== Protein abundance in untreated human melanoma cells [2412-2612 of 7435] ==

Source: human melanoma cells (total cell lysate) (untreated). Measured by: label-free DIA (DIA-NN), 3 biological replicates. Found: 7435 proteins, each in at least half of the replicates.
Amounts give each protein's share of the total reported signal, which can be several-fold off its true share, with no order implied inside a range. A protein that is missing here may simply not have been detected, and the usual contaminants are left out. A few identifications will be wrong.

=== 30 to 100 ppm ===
Actin-related protein 10 (ACTR10); Arf-GAP domain and FG repeat-containing protein 1 (AGFG1); 1-acyl-sn-glycerol-3-phosphate acyltransferase alpha (AGPAT1); Adenosylhomocysteinase 3 (AHCYL2); Axin interactor, dorsalization-associated protein (AIDA); Ferroptosis suppressor protein 1 (AIFM2); Anaphase-promoting complex subunit 1 (ANAPC1); Ankyrin repeat domain-containing protein 17 (ANKRD17); Serine/threonine-protein phosphatase 6 regulatory ankyrin repeat subunit C (ANKRD52); Annexin A7 (ANXA7); RNA helicase aquarius (AQR); ADP-ribosylation factor GTPase-activating protein 2 (ARFGAP2); PRA1 family protein 3 (ARL6IP5); cAMP-regulated phosphoprotein 19 (ARPP19); Beta-arrestin-1 (ARRB1); Ankyrin repeat and SOCS box protein 9 (ASB9); Activating signal cointegrator 1 complex subunit 3 (ASCC3); Probable bifunctional dTTP/UTP pyrophosphatase/methyltransferase protein (ASMTL); Activating transcription factor 7-interacting protein 1 (ATF7IP); Autophagy-related protein 13 (ATG13); Ubiquitin-like modifier-activating enzyme ATG7 (ATG7); V-type proton ATPase subunit F (ATP6V1F); Serine/threonine-protein kinase ATR (ATR); Golgi-resident adenosine 3',5'-bisphosphate 3'-phosphatase (BPNT2).
Protein BUD31 homolog (BUD31); Calmodulin-regulated spectrin-associated protein 2 (CAMSAP2); Calpain-7 (CAPN7); Caveolin-1 (CAV1); Cell division cycle and apoptosis regulator protein 1 (CCAR1); Coiled-coil domain-containing protein 33 (CCDC33); CDKN2AIP N-terminal-like protein (CDKN2AIPNL); Cilia- and flagella-associated protein 20 (CFAP20); Charged multivesicular body protein 1a (CHMP1A); Chromatin accessibility complex protein 1 (CHRAC1); CLIP-associating protein 1 (CLASP1); CLIP-associating protein 2 (CLASP2); H(+)/Cl(-) exchange transporter 7 (CLCN7); Cytochrome c oxidase assembly factor 7 (COA7); Conserved oligomeric Golgi complex subunit 4 (COG4); COMM domain-containing protein 4 (COMMD4); CXXC-type zinc finger protein 1 (CXXC1); DDB1- and CUL4-associated factor 8 (DCAF8); Dynactin subunit 6 (DCTN6); DCN1-like protein 5 (DCUN1D5); ATP-dependent RNA helicase DDX19A (DDX19A); Deoxyribose-phosphate aldolase (DERA); Desumoylating isopeptidase 1 (DESI1); Dihydrolipoyllysine-residue acetyltransferase component of pyruvate dehydrogenase complex, mitochondrial (DLAT).
Dynein axonemal assembly factor 10 (DNAAF10); DnaJ homolog subfamily C member 2 (DNAJC2); Dystonin (DST); Dynein light chain 2, cytoplasmic (DYNLL2); ER degradation-enhancing alpha-mannosidase-like protein 3 (EDEM3); Early estrogen-induced gene 1 protein (EEIG1); Echinoderm microtubule-associated protein-like 3 (EML3); Epsin-1 (EPN1); Acyl-CoA 6-desaturase (FADS2); Oxaloacetate tautomerase FAHD2A, mitochondrial (FAHD2A); Ferredoxin-2, mitochondrial (FDX2); FK506-binding protein 15 (FKBP15); FYVE and coiled-coil domain-containing protein 1 (FYCO1); Polypeptide N-acetylgalactosaminyltransferase 2 (GALNT2); Glutamate--cysteine ligase catalytic subunit (GCLC); Golgi to ER traffic protein 4 homolog (GET4); GDP-mannose 4,6 dehydratase (GMDS); Mannose-1-phosphate guanylyltransferase regulatory subunit alpha (GMPPA); Gephyrin (GPHN); G-protein coupled receptor family C group 5 member B (GPRC5B); Glycogen synthase kinase-3 alpha (GSK3A); General transcription factor IIH subunit 4 (GTF2H4); GTP-binding protein 1 (GTPBP1); Histone H1.5 (H1-5).
Host cell factor 2 (HCFC2); Heterogeneous nuclear ribonucleoprotein H3 (HNRNPH3); Hippocalcin-like protein 1 (HPCAL1); Protein HTATIP2 (HTATIP2); Huntingtin-interacting protein K (HYPK); Isoamyl acetate-hydrolyzing esterase 1 homolog (IAH1); Interferon-induced 35 kDa protein (IFI35); Immunoglobulin-binding protein 1 (IGBP1); Interleukin-1 receptor accessory protein (IL1RAP); Inositol polyphosphate 4-phosphatase type II (INPP4B); Iron-responsive element-binding protein 2 (IREB2); Iron-sulfur cluster assembly enzyme ISCU (ISCU); Intersectin-2 (ITSN2); 3-ketodihydrosphingosine reductase (KDSR); Kinesin-like protein KIF13B (KIF13B); Kinesin light chain 2 (KLC2); Leucine--tRNA ligase, mitochondrial (LARS2); Delta(14)-sterol reductase LBR (LBR); Plastin-2 (LCP1); Leucyl-cystinyl aminopeptidase (LNPEP); Endoplasmic reticulum junction formation protein lunapark (LNPK); Leucine-rich repeat-containing protein 58 (LRRC58); E3 ubiquitin-protein ligase LRSAM1 (LRSAM1); Large subunit GTPase 1 homolog (LSG1).
Lysophospholipase-like protein 1 (LYPLAL1); E3 ubiquitin-protein transferase MAEA (MAEA); Enoyl-[acyl-carrier-protein] reductase, mitochondrial (MECR); Mediator of RNA polymerase II transcription subunit 17 (MED17); Matrix Gla protein (MGP); Myeloid leukemia factor 2 (MLF2); MOB-like protein phocein (MOB4); Myosin phosphatase Rho-interacting protein (MPRIP); mRNA turnover protein 4 homolog (MRTO4); Phosphatidylinositol-3,5-bisphosphate 3-phosphatase MTMR2 (MTMR2); Myb-binding protein 1A (MYBBP1A); Myosin-11 (MYH11); Neuroblastoma suppressor of tumorigenicity 1 (NBL1); Nibrin (NBN); Tumor necrosis factor receptor superfamily member 16 (NGFR); Nucleolar and coiled-body phosphoprotein 1 (NOLC1); Cytosolic Fe-S cluster assembly factor NUBP2 (NUBP2); Nuclear pore complex protein Nup133 (NUP133); ADP-ribose glycohydrolase OARD1 (OARD1); Phosducin-like protein 3 (PDCL3); 3-phosphoinositide-dependent protein kinase 1 (PDPK1); 6-phosphofructo-2-kinase/fructose-2,6-bisphosphatase 2 (PFKFB2); PIH1 domain-containing protein 1 (PIH1D1); Proteolipid protein 2 (PLP2).
Plexin-B2 (PLXNB2); Purine nucleoside phosphorylase (PNP); DNA polymerase beta (POLB); DNA-directed RNA polymerase I subunit RPA49 (POLR1E); DNA-directed RNA polymerase II subunit RPB9 (POLR2I); Peptidyl-prolyl cis-trans isomerase-like 3 (PPIL3); Protein arginine N-methyltransferase 3 (PRMT3); Protein arginine N-methyltransferase 7 (PRMT7); Pseudouridine-5'-phosphatase (PUDP); Paxillin (PXN); Ras-related protein Rab-4A (RAB4A); Ras-related protein Ral-A (RALA); RNA-binding protein 27 (RBM27); RNA-binding protein 33 (RBM33); RNA-binding protein 42 (RBM42); RNA-binding motif protein, X chromosome (RBMX/RBMXL1); DNA-binding protein REPIN1 (REPIN1); Retinaldehyde-binding protein 1 (RLBP1); E3 ubiquitin-protein ligase RNF123 (RNF123); Rho-associated protein kinase 1 (ROCK1); Ribonuclease P protein subunit p38 (RPP38); Protein transport protein Sec61 subunit alpha isoform 1 (SEC61A1); Serine incorporator 1 (SERINC1); Nucleotide exchange factor SIL1 (SIL1).
Y+L amino acid transporter 2 (SLC7A6); Survival motor neuron protein (SMN1); Synaptosomal-associated protein 23 (SNAP23); Small nuclear ribonucleoprotein E (SNRPE); Superoxide dismutase [Mn], mitochondrial (SOD2); Maspardin (SPG21); Protein spinster homolog 1 (SPNS1); Serine/arginine repetitive matrix protein 2 (SRRM2); Serine/arginine-rich splicing factor 9 (SRSF9); Translocon-associated protein subunit delta (SSR4); Signal transducer and activator of transcription 5A (STAT5A/STAT5B); Striatin (STRN); FACT complex subunit SPT16 (SUPT16H); Symplekin (SYMPK); Deoxyribonuclease TATDN1 (TATDN1); TBC1 domain family member 13 (TBC1D13); TBC1 domain family member 8B (TBC1D8B); Transcription elongation factor A protein-like 4 (TCEAL4); THO complex subunit 1 (THOC1); Metalloproteinase inhibitor 2 (TIMP2); Tight junction protein 2 (TJP2); Serine/threonine-protein kinase tousled-like 2 (TLK2); Transmembrane emp24 domain-containing protein 2 (TMED2); Transmembrane emp24 domain-containing protein 4 (TMED4).
Transmembrane emp24 domain-containing protein 5 (TMED5); Transmembrane protein 179B (TMEM179B); Transmembrane protein 230 (TMEM230); Thymosin beta-4 (TMSB4X); Thioredoxin-related transmembrane protein 1 (TMX1); 182 kDa tankyrase-1-binding protein (TNKS1BP1); Torsin-1B (TOR1B); Quinone oxidoreductase PIG3 (TP53I3); Tropomyosin alpha-1 chain (TPM1); Targeting protein for Xklp2 (TPX2); E3 ubiquitin-protein ligase TRIM32 (TRIM32); Thyroid receptor-interacting protein 11 (TRIP11); tRNA (guanine(26)-N(2))-dimethyltransferase (TRMT1); tRNA (adenine(58)-N(1))-methyltransferase non-catalytic subunit TRM6 (TRMT6); Tuberin (TSC2); Gamma-taxilin (TXLNG); Thioredoxin, mitochondrial (TXN2); Uridine-cytidine kinase-like 1 (UCKL1); Ubiquitin carboxyl-terminal hydrolase 10 (USP10); Ubiquitin carboxyl-terminal hydrolase 24 (USP24); Ubiquitin carboxyl-terminal hydrolase 8 (USP8); Testis-specific basic protein Y 1 (VCY); Vacuolar protein sorting-associated protein 11 homolog (VPS11); WD repeat and HMG-box DNA-binding protein 1 (WDHD1).
WD repeat-containing protein 70 (WDR70); Pre-mRNA-splicing factor SYF1 (XAB2); Xylulose kinase (XYLB); YTH domain-containing family protein 3 (YTHDF3); Transcriptional repressor protein YY1 (YY1); Zinc finger protein 24 (ZNF24); Zinc finger HIT domain-containing protein 2 (ZNHIT2); Zinc finger Ran-binding domain-containing protein 2 (ZRANB2); Zinc finger ZZ-type and EF-hand domain-containing protein 1 (ZZEF1).